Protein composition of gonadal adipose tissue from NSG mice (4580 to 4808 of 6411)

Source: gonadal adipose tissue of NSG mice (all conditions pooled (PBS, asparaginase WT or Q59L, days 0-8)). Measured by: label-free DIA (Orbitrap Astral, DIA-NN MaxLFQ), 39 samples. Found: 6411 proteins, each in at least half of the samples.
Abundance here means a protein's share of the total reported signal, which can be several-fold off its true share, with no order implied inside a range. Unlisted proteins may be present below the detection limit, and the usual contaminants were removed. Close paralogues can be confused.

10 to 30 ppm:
{"gene": "Abca8b", "accession": "Q8K440", "protein": "ABC-type organic anion transporter ABCA8B"}
{"gene": "Abcb6", "accession": "Q9DC29", "protein": "ATP-binding cassette sub-family B member 6"}
{"gene": "Abcc4", "accession": "E9Q236", "protein": "ATP-binding cassette sub-family C member 4"}
{"gene": "Abi2", "accession": "P62484", "protein": "Abl interactor 2"}
{"gene": "Acsl4", "accession": "Q9QUJ7", "protein": "Long-chain-fatty-acid--CoA ligase 4"}
{"gene": "Adam9", "accession": "Q61072", "protein": "Disintegrin and metalloproteinase domain-containing protein 9"}
{"gene": "Adgrg4", "accession": "B7ZCC9", "protein": "Adhesion G-protein coupled receptor G4"}
{"gene": "Anapc1", "accession": "P53995", "protein": "Anaphase-promoting complex subunit 1"}
{"gene": "Anapc5", "accession": "Q8BTZ4", "protein": "Anaphase-promoting complex subunit 5"}
{"gene": "Antxr2", "accession": "Q6DFX2", "protein": "Anthrax toxin receptor 2"}
{"gene": "Ap1g2", "accession": "O88512", "protein": "AP-1 complex subunit gamma-like 2"}
{"gene": "Ap4e1", "accession": "Q80V94", "protein": "AP-4 complex subunit epsilon-1"}
{"gene": "Ap4m1", "accession": "Q9JKC7", "protein": "AP-4 complex subunit mu-1"}
{"gene": "Ap4s1", "accession": "Q9WVL1", "protein": "AP-4 complex subunit sigma-1"}
{"gene": "Arrb2", "accession": "Q91YI4", "protein": "Beta-arrestin-2"}
{"gene": "Arsk", "accession": "Q9D2L1", "protein": "Arylsulfatase K"}
{"gene": "Atad2b", "accession": "E9Q166", "protein": "ATPase family, AAA domain containing 2B"}
{"gene": "Atp6v0a2", "accession": "P15920", "protein": "V-type proton ATPase 116 kDa subunit a 2"}
{"gene": "Avil", "accession": "O88398", "protein": "Advillin"}
{"gene": "Babam2", "accession": "Q8K3W0", "protein": "BRISC and BRCA1-A complex member 2"}
{"gene": "Bak1", "accession": "O08734", "protein": "Bcl-2 homologous antagonist/killer"}
{"gene": "Bcr", "accession": "Q6PAJ1", "protein": "Breakpoint cluster region protein"}
{"gene": "Bmp2k", "accession": "Q91Z96", "protein": "BMP-2-inducible protein kinase"}
{"gene": "Cacna1c", "accession": "Q01815", "protein": "Voltage-dependent L-type calcium channel subunit alpha-1C"}
{"gene": "Card19", "accession": "Q9D1I2", "protein": "Caspase recruitment domain-containing protein 19"}
{"gene": "Carmil1", "accession": "Q6EDY6", "protein": "F-actin-uncapping protein LRRC16A"}
{"gene": "Ccdc43", "accession": "Q9CR29", "protein": "Coiled-coil domain-containing protein 43"}
{"gene": "Ccnyl1", "accession": "D3YUJ3", "protein": "Cyclin-Y-like protein 1"}
{"gene": "Cd300ld3", "accession": "Q6SJQ5", "protein": "CMRF35-like molecule 3"}
{"gene": "Cdc40", "accession": "Q9DC48", "protein": "Pre-mRNA-processing factor 17"}
{"gene": "Cdh1", "accession": "P09803", "protein": "Cadherin-1"}
{"gene": "Cdk6", "accession": "Q64261", "protein": "Cyclin-dependent kinase 6"}
{"gene": "Cdkn2aipnl", "accession": "Q9D211", "protein": "CDKN2AIP N-terminal-like protein"}
{"gene": "Celsr3", "accession": "Q91ZI0", "protein": "Cadherin EGF LAG seven-pass G-type receptor 3"}
{"gene": "Cep170b", "accession": "Q80U49", "protein": "Centrosomal protein of 170 kDa protein B"}
{"gene": "Cfap20", "accession": "Q8BTU1", "protein": "Cilia- and flagella-associated protein 20"}
{"gene": "Chmp6", "accession": "P0C0A3", "protein": "Charged multivesicular body protein 6"}
{"gene": "Chrdl1", "accession": "Q920C1", "protein": "Chordin-like protein 1"}
{"gene": "Cnot7", "accession": "Q60809", "protein": "CCR4-NOT transcription complex subunit 7"}
{"gene": "Cntln", "accession": "A2AM05", "protein": "Centlein"}
{"gene": "Colec12", "accession": "Q8K4Q8", "protein": "Collectin-12"}
{"gene": "Cox15", "accession": "Q8BJ03", "protein": "Heme A synthase COX15"}
{"gene": "Cpne8", "accession": "Q9DC53", "protein": "Copine-8"}
{"gene": "Crybb1", "accession": "Q9WVJ5", "protein": "Beta-crystallin B1"}
{"gene": "Csnk1e", "accession": "Q9JMK2", "protein": "Casein kinase I isoform epsilon"}
{"gene": "Ctdspl", "accession": "P58465", "protein": "CTD small phosphatase-like protein"}
{"gene": "Ctla2a", "accession": "P12399", "protein": "Protein CTLA-2-alpha"}
{"gene": "Cyb5d2", "accession": "Q5SSH8", "protein": "Neuferricin"}
{"gene": "Cyld", "accession": "Q80TQ2", "protein": "Ubiquitin carboxyl-terminal hydrolase CYLD"}
{"gene": "Cyp2s1", "accession": "Q9DBX6", "protein": "Cytochrome P450 2S1"}
{"gene": "D17h6s53e", "accession": "Q9Z1R4", "protein": "Uncharacterized protein C6orf47 homolog"}
{"gene": "Dcaf11", "accession": "Q91VU6", "protein": "DDB1- and CUL4-associated factor 11"}
{"gene": "Dcun1d3", "accession": "Q8K0V2", "protein": "DCN1-like protein 3"}
{"gene": "Ddc", "accession": "O88533", "protein": "Aromatic-L-amino-acid decarboxylase"}
{"gene": "Dhx30", "accession": "Q99PU8", "protein": "ATP-dependent RNA helicase DHX30"}
{"gene": "Dhx38", "accession": "Q80X98", "protein": "Pre-mRNA-splicing factor ATP-dependent RNA helicase PRP16"}
{"gene": "Dido1", "accession": "Q8C9B9", "protein": "Death-inducer obliterator 1"}
{"gene": "Dis3", "accession": "Q9CSH3", "protein": "Exosome complex exonuclease RRP44"}
{"gene": "Dock4", "accession": "P59764", "protein": "Dedicator of cytokinesis protein 4"}
{"gene": "Dock5", "accession": "B2RY04", "protein": "Dedicator of cytokinesis protein 5"}
{"gene": "Dus2", "accession": "Q9D7B1", "protein": "tRNA-dihydrouridine(20) synthase [NAD(P)+]-like"}
{"gene": "Ebna1bp2", "accession": "Q9D903", "protein": "Probable rRNA-processing protein EBP2"}
{"gene": "Ebp", "accession": "P70245", "protein": "3-beta-hydroxysteroid-Delta(8),Delta(7)-isomerase"}
{"gene": "Edem3", "accession": "Q2HXL6", "protein": "ER degradation-enhancing alpha-mannosidase-like protein 3"}
{"gene": "Eif2b1", "accession": "Q99LC8", "protein": "Translation initiation factor eIF2B subunit alpha"}
{"gene": "Elp4", "accession": "Q9ER73", "protein": "Elongator complex protein 4"}
{"gene": "Emg1", "accession": "O35130", "protein": "Ribosomal RNA small subunit methyltransferase NEP1"}
{"gene": "Entpd5", "accession": "Q9WUZ9", "protein": "Ectonucleoside triphosphate diphosphohydrolase 5"}
{"gene": "Epg5", "accession": "Q80TA9", "protein": "Ectopic P granules protein 5 homolog"}
{"gene": "Exoc6b", "accession": "A6H5Z3", "protein": "Exocyst complex component 6B"}
{"gene": "Fam20b", "accession": "Q8VCS3", "protein": "Glycosaminoglycan xylosylkinase"}
{"gene": "Fam3c", "accession": "Q91VU0", "protein": "Protein FAM3C"}
{"gene": "Fen1", "accession": "P39749", "protein": "Flap endonuclease 1"}
{"gene": "Foxred1", "accession": "Q3TQB2", "protein": "FAD-dependent oxidoreductase domain-containing protein 1"}
{"gene": "Fpgt", "accession": "G5E8F4", "protein": "Fucose-1-phosphate guanylyltransferase"}
{"gene": "Gdap2", "accession": "Q9DBL2", "protein": "Ganglioside-induced differentiation-associated protein 2"}
{"gene": "Gorasp1", "accession": "Q91X51", "protein": "Golgi reassembly-stacking protein 1"}
{"gene": "Gorasp2", "accession": "Q99JX3", "protein": "Golgi reassembly-stacking protein 2"}
{"gene": "Gpr107", "accession": "Q8BUV8", "protein": "Protein GPR107"}
{"gene": "Gramd4", "accession": "Q8CB44", "protein": "GRAM domain-containing protein 4"}
{"gene": "Gtf2b", "accession": "P62915", "protein": "Transcription initiation factor IIB"}
{"gene": "Gtpbp8", "accession": "Q9CY28", "protein": "GTP-binding protein 8"}
{"gene": "Gvin1", "accession": "Q80SU7", "protein": "Interferon-induced very large GTPase 1"}
{"gene": "Hcfc2", "accession": "Q9D968", "protein": "Host cell factor 2"}
{"gene": "Hdac3", "accession": "O88895", "protein": "Histone deacetylase 3"}
{"gene": "Heatr1", "accession": "G3X9B1", "protein": "HEAT repeat-containing protein 1"}
{"gene": "Herc1", "accession": "E9PZP8", "protein": "HECT-type E3 ubiquitin transferase"}
{"gene": "Hid1", "accession": "Q8R1F6", "protein": "Protein HID1"}
{"gene": "Homer1", "accession": "Q9Z2Y3", "protein": "Homer protein homolog 1"}
{"gene": "Hs2st1", "accession": "Q8R3H7", "protein": "Heparan sulfate 2-O-sulfotransferase 1"}
{"gene": "Htra3", "accession": "Q9D236", "protein": "Serine protease HTRA3"}
{"gene": "Ift140", "accession": "E9PY46", "protein": "Intraflagellar transport protein 140 homolog"}
{"gene": "Igf2bp2", "accession": "Q5SF07", "protein": "Insulin-like growth factor 2 mRNA-binding protein 2"}
{"gene": "Ikbkb", "accession": "O88351", "protein": "Inhibitor of nuclear factor kappa-B kinase subunit beta"}
{"gene": "Insl3", "accession": "O09107", "protein": "Insulin-like 3"}
{"gene": "Irf9", "accession": "Q61179", "protein": "Interferon regulatory factor 9"}
{"gene": "Itpkb", "accession": "B2RXC2", "protein": "Kinase"}
{"gene": "Kbtbd11", "accession": "Q8BNW9", "protein": "Kelch repeat and BTB domain-containing protein 11"}
{"gene": "Kctd17", "accession": "E0CYQ0", "protein": "Potassium channel tetramerisation domain containing 17"}
{"gene": "Kif21a", "accession": "Q9QXL2", "protein": "Kinesin-like protein KIF21A"}
{"gene": "Lats1", "accession": "Q8BYR2", "protein": "Serine/threonine-protein kinase LATS1"}
{"gene": "Lbp", "accession": "Q61805", "protein": "Lipopolysaccharide-binding protein"}
{"gene": "Lrch3", "accession": "Q8BVU0", "protein": "DISP complex protein LRCH3"}
{"gene": "Map2k3", "accession": "O09110", "protein": "Dual specificity mitogen-activated protein kinase kinase 3"}
{"gene": "Mbd3", "accession": "Q9Z2D8", "protein": "Methyl-CpG-binding domain protein 3"}
{"gene": "Mcm6", "accession": "P97311", "protein": "DNA replication licensing factor MCM6"}
{"gene": "Mdn1", "accession": "J3QMC5", "protein": "Midasin"}
{"gene": "Mfsd5", "accession": "Q921Y4", "protein": "Molybdate-anion transporter"}
{"gene": "Mkln1", "accession": "O89050", "protein": "Muskelin"}
{"gene": "Mospd1", "accession": "Q8VEL0", "protein": "Motile sperm domain-containing protein 1"}
{"gene": "Mre11", "accession": "Q61216", "protein": "Double-strand break repair protein MRE11"}
{"gene": "Mrpl16", "accession": "Q99N93", "protein": "Large ribosomal subunit protein uL16m"}
{"gene": "Mrpl45", "accession": "Q9D0Q7", "protein": "Large ribosomal subunit protein mL45"}
{"gene": "Mrps10", "accession": "Q80ZK0", "protein": "Small ribosomal subunit protein uS10m"}
{"gene": "Mtfp1", "accession": "Q9CRB8", "protein": "Mitochondrial fission process protein 1"}
{"gene": "Mycbp2", "accession": "Q7TPH6", "protein": "E3 ubiquitin-protein ligase MYCBP2"}
{"gene": "Myl6b", "accession": "Q8CI43", "protein": "Myosin light chain 6B"}
{"gene": "Naa35", "accession": "Q6PHQ8", "protein": "N-alpha-acetyltransferase 35, NatC auxiliary subunit"}
{"gene": "Naa38", "accession": "Q9D2U5", "protein": "N-alpha-acetyltransferase 38, NatC auxiliary subunit"}
{"gene": "Natd1", "accession": "Q9DBW3", "protein": "Protein NATD1"}
{"gene": "Ncor1", "accession": "Q60974", "protein": "Nuclear receptor corepressor 1"}
{"gene": "Nfic", "accession": "P70255", "protein": "Nuclear factor 1 C-type"}
{"gene": "Nfkb2", "accession": "Q9WTK5", "protein": "Nuclear factor NF-kappa-B p100 subunit"}
{"gene": "Nhsl2", "accession": "B1AXH1", "protein": "NHS-like protein 2"}
{"gene": "Nup160", "accession": "Q9Z0W3", "protein": "Nuclear pore complex protein Nup160"}
{"gene": "Nxf1", "accession": "Q99JX7", "protein": "Nuclear RNA export factor 1"}
{"gene": "Otud4", "accession": "B2RRE7", "protein": "OTU domain-containing protein 4"}
{"gene": "Otud7b", "accession": "B2RUR8", "protein": "OTU domain-containing protein 7B"}
{"gene": "Papola", "accession": "Q61183", "protein": "Poly(A) polymerase alpha"}
{"gene": "Parp10", "accession": "Q8CIE4", "protein": "Protein mono-ADP-ribosyltransferase PARP10"}
{"gene": "Parp14", "accession": "Q2EMV9", "protein": "Protein mono-ADP-ribosyltransferase PARP14"}
{"gene": "Pcdhgc3", "accession": "Q91XX1", "protein": "Protocadherin gamma-C3"}
{"gene": "Pcnx3", "accession": "Q8VI59", "protein": "Pecanex-like protein 3"}
{"gene": "Pcsk6", "accession": "F6XJP7", "protein": "Proprotein convertase subtilisin/kexin type 6"}
{"gene": "Pdgfra", "accession": "P26618", "protein": "Platelet-derived growth factor receptor alpha"}
{"gene": "Pdgfrb", "accession": "P05622", "protein": "Platelet-derived growth factor receptor beta"}
{"gene": "Pdk4", "accession": "O70571", "protein": "[Pyruvate dehydrogenase (acetyl-transferring)] kinase isozyme 4, mitochondrial"}
{"gene": "Pdzd8", "accession": "B9EJ80", "protein": "PDZ domain-containing protein 8"}
{"gene": "Phactr4", "accession": "Q501J7", "protein": "Phosphatase and actin regulator 4"}
{"gene": "Pi4kb", "accession": "Q8BKC8", "protein": "Phosphatidylinositol 4-kinase beta"}
{"gene": "Pik3cg", "accession": "Q9JHG7", "protein": "Phosphatidylinositol 4,5-bisphosphate 3-kinase catalytic subunit gamma isoform"}
{"gene": "Pip5k1c", "accession": "O70161", "protein": "Phosphatidylinositol 4-phosphate 5-kinase type-1 gamma"}
{"gene": "Pisd", "accession": "Q8BSF4", "protein": "Phosphatidylserine decarboxylase proenzyme, mitochondrial"}
{"gene": "Plekha6", "accession": "Q7TQG1", "protein": "Pleckstrin homology domain-containing family A member 6"}
{"gene": "Pmvk", "accession": "Q9D1G2", "protein": "Phosphomevalonate kinase"}
{"gene": "Pnpla6", "accession": "Q3TRM4", "protein": "Patatin-like phospholipase domain-containing protein 6"}
{"gene": "Ppat", "accession": "Q8CIH9", "protein": "Amidophosphoribosyltransferase"}
{"gene": "Ppil2", "accession": "Q9D787", "protein": "RING-type E3 ubiquitin-protein ligase PPIL2"}
{"gene": "Ppm1h", "accession": "Q3UYC0", "protein": "Protein phosphatase 1H"}
{"gene": "Ppp4r2", "accession": "Q0VGB7", "protein": "Serine/threonine-protein phosphatase 4 regulatory subunit 2"}
{"gene": "Ppp4r3a", "accession": "Q6P2K6", "protein": "Serine/threonine-protein phosphatase 4 regulatory subunit 3A"}
{"gene": "Prkag2", "accession": "Q91WG5", "protein": "5'-AMP-activated protein kinase subunit gamma-2"}
{"gene": "Proc", "accession": "P33587", "protein": "Vitamin K-dependent protein C"}
{"gene": "Ptpmt1", "accession": "Q66GT5", "protein": "Phosphatidylglycerophosphatase and protein-tyrosine phosphatase 1"}
{"gene": "Ptprj", "accession": "Q64455", "protein": "Receptor-type tyrosine-protein phosphatase eta"}
{"gene": "Q8C5K5", "accession": "Q8C5K5", "protein": "Uncharacterized protein CXorf38 homolog"}
{"gene": "Q9D9H8", "accession": "Q9D9H8", "protein": "Mitochondrial protein C2orf69 homolog"}
{"gene": "Qpctl", "accession": "Q8BH73", "protein": "Glutaminyl-peptide cyclotransferase-like protein"}
{"gene": "Qrsl1", "accession": "Q9CZN8", "protein": "Glutamyl-tRNA(Gln) amidotransferase subunit A, mitochondrial"}
{"gene": "Qtrt2", "accession": "B8ZXI1", "protein": "Queuine tRNA-ribosyltransferase accessory subunit 2"}
{"gene": "Rabgef1", "accession": "Q9JM13", "protein": "Rab5 GDP/GTP exchange factor"}
{"gene": "Rabggtb", "accession": "P53612", "protein": "Geranylgeranyl transferase type-2 subunit beta"}
{"gene": "Rad50", "accession": "P70388", "protein": "DNA repair protein RAD50"}
{"gene": "Rassf2", "accession": "Q8BMS9", "protein": "Ras association domain-containing protein 2"}
{"gene": "Rbm5", "accession": "Q91YE7", "protein": "RNA-binding protein 5"}
{"gene": "Rhbdf1", "accession": "Q6PIX5", "protein": "Inactive rhomboid protein 1"}
{"gene": "Rmnd1", "accession": "Q8CI78", "protein": "Required for meiotic nuclear division protein 1 homolog"}
{"gene": "Rps6ka1", "accession": "P18653", "protein": "Ribosomal protein S6 kinase alpha-1"}
{"gene": "Rsl1d1", "accession": "Q8BVY0", "protein": "Ribosomal L1 domain-containing protein 1"}
{"gene": "Sars2", "accession": "Q9JJL8", "protein": "Serine--tRNA ligase, mitochondrial"}
{"gene": "Scamp1", "accession": "Q8K021", "protein": "Secretory carrier-associated membrane protein 1"}
{"gene": "Sec11c", "accession": "Q9D8V7", "protein": "Signal peptidase complex catalytic subunit SEC11C"}
{"gene": "Sec62", "accession": "Q8BU14", "protein": "Translocation protein SEC62"}
{"gene": "Sh3bp1", "accession": "P55194", "protein": "SH3 domain-binding protein 1"}
{"gene": "Shank1", "accession": "D3YZU1", "protein": "SH3 and multiple ankyrin repeat domains protein 1"}
{"gene": "She", "accession": "Q8BSD5", "protein": "SH2 domain-containing adapter protein E"}
{"gene": "Skap2", "accession": "Q3UND0", "protein": "Src kinase-associated phosphoprotein 2"}
{"gene": "Slc25a16", "accession": "Q8C0K5", "protein": "Solute carrier family 25 member 16"}
{"gene": "Slc27a3", "accession": "O88561", "protein": "Long-chain fatty acid transport protein 3"}
{"gene": "Slc5a6", "accession": "Q5U4D8", "protein": "Sodium-dependent multivitamin transporter"}
{"gene": "Slco2a1", "accession": "Q9EPT5", "protein": "Solute carrier organic anion transporter family member 2A1"}
{"gene": "Smpdl3b", "accession": "P58242", "protein": "Acid sphingomyelinase-like phosphodiesterase 3b"}
{"gene": "Snx8", "accession": "Q8CFD4", "protein": "Sorting nexin-8"}
{"gene": "Spg7", "accession": "Q3ULF4", "protein": "Mitochondrial inner membrane m-AAA protease component paraplegin"}
{"gene": "Sphk2", "accession": "Q9JIA7", "protein": "Sphingosine kinase 2"}
{"gene": "Stac2", "accession": "Q8R1B0", "protein": "SH3 and cysteine-rich domain-containing protein 2"}
{"gene": "Stag2", "accession": "O35638", "protein": "Cohesin subunit SA-2"}
{"gene": "Stim2", "accession": "P83093", "protein": "Stromal interaction molecule 2"}
{"gene": "Syne3", "accession": "Q4FZC9", "protein": "Nesprin-3"}
{"gene": "Tab1", "accession": "Q8CF89", "protein": "TGF-beta-activated kinase 1 and MAP3K7-binding protein 1"}
{"gene": "Tamm41", "accession": "Q3TUH1", "protein": "Phosphatidate cytidylyltransferase, mitochondrial"}
{"gene": "Tbc1d1", "accession": "Q60949", "protein": "TBC1 domain family member 1"}
{"gene": "Tbk1", "accession": "Q9WUN2", "protein": "Serine/threonine-protein kinase TBK1"}
{"gene": "Tcirg1", "accession": "Q9JHF5", "protein": "V-type proton ATPase subunit a"}
{"gene": "Tcn2", "accession": "O88968", "protein": "Transcobalamin-2"}
{"gene": "Tep1", "accession": "P97499", "protein": "Telomerase protein component 1"}
{"gene": "Tgfbrap1", "accession": "Q3UR70", "protein": "Transforming growth factor-beta receptor-associated protein 1"}
{"gene": "Tmem160", "accession": "Q9D938", "protein": "Transmembrane protein 160"}
{"gene": "Tmem186", "accession": "Q9CR76", "protein": "Transmembrane protein 186"}
{"gene": "Tmem67", "accession": "Q8BR76", "protein": "Meckelin"}
{"gene": "Tnip1", "accession": "Q9WUU8", "protein": "TNFAIP3-interacting protein 1"}
{"gene": "Tnrc6b", "accession": "Q8BKI2", "protein": "Trinucleotide repeat-containing gene 6B protein"}
{"gene": "Toe1", "accession": "Q9D2E2", "protein": "Target of EGR1 protein 1"}
{"gene": "Trabd", "accession": "Q99JY4", "protein": "TraB domain-containing protein"}
{"gene": "Traf7", "accession": "Q922B6", "protein": "E3 ubiquitin-protein ligase TRAF7"}
{"gene": "Trappc10", "accession": "Q3TLI0", "protein": "Trafficking protein particle complex subunit 10"}
{"gene": "Treml1", "accession": "Q8K558", "protein": "Trem-like transcript 1 protein"}
{"gene": "Tubgcp2", "accession": "Q921G8", "protein": "Gamma-tubulin complex component 2"}
{"gene": "Tubgcp3", "accession": "P58854", "protein": "Gamma-tubulin complex component 3"}
{"gene": "Txnl4a", "accession": "P83877", "protein": "Thioredoxin-like protein 4A"}
{"gene": "Txnrd3", "accession": "Q99MD6", "protein": "Thioredoxin reductase 3"}
{"gene": "Ubap2", "accession": "Q91VX2", "protein": "Ubiquitin-associated protein 2"}
{"gene": "Ubl7", "accession": "Q91W67", "protein": "Ubiquitin-like protein 7"}
{"gene": "Vps39", "accession": "Q8R5L3", "protein": "Vam6/Vps39-like protein"}
{"gene": "Vps8", "accession": "Q0P5W1", "protein": "Vacuolar protein sorting-associated protein 8 homolog"}
{"gene": "Was", "accession": "P70315", "protein": "Actin nucleation-promoting factor WAS"}
{"gene": "Washc1", "accession": "Q8VDD8", "protein": "WASH complex subunit 1"}
{"gene": "Wdtc1", "accession": "Q80ZK9", "protein": "WD and tetratricopeptide repeats protein 1"}
{"gene": "Wtap", "accession": "Q9ER69", "protein": "Pre-mRNA-splicing regulator WTAP"}
{"gene": "Xiap", "accession": "Q60989", "protein": "E3 ubiquitin-protein ligase XIAP"}
{"gene": "Xpo5", "accession": "Q924C1", "protein": "Exportin-5"}
{"gene": "Yod1", "accession": "Q8CB27", "protein": "Ubiquitin thioesterase OTU1"}
{"gene": "Zc3h7b", "accession": "F8VPP8", "protein": "Zinc finger CCCH type containing 7B"}
{"gene": "Zdhhc13", "accession": "Q9CWU2", "protein": "Palmitoyltransferase ZDHHC13"}
{"gene": "Zfp947", "accession": "Q8BIQ6", "protein": "Predicted gene, EG210853"}
{"gene": "Zfyve1", "accession": "Q810J8", "protein": "Zinc finger FYVE domain-containing protein 1"}
{"gene": "Zmynd11", "accession": "Q8R5C8", "protein": "Zinc finger MYND domain-containing protein 11"}
{"gene": "Znf385a", "accession": "Q8VD12", "protein": "Zinc finger protein 385A"}
{"gene": "Zswim8", "accession": "Q3UHH1", "protein": "Zinc finger SWIM domain-containing protein 8"}